Title: C4B63_14g3, Putative hexose transporter, Trypanosoma cruzi

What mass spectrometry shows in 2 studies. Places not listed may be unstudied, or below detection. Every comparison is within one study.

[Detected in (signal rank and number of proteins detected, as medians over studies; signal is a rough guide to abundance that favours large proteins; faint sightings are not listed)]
• trypomastigotes	no. 680 of 2300 (1 study)

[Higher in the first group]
• metacyclic trypomastigotes vs epimastigotes — Trypanosoma cruzi Sylvio X10 metacyclic trypomastigotes purified from culture vs Trypanosoma cruzi Sylvio X10 epimastigotes from axenic culture — 2.3× (n=4)
• amastigotes vs epimastigotes — Trypanosoma cruzi Sylvio X10 amastigotes purified from infected H9-C2 cardiomyocyte cultures vs Trypanosoma cruzi Sylvio X10 epimastigotes from axenic culture — 5.6× (n=4)
• cell-derived trypomastigotes vs epimastigotes — Trypanosoma cruzi Sylvio X10 cell culture-derived trypomastigotes from infected H9-C2 cardiomyocyte cultures vs Trypanosoma cruzi Sylvio X10 epimastigotes from axenic culture — 6.3× (n=4)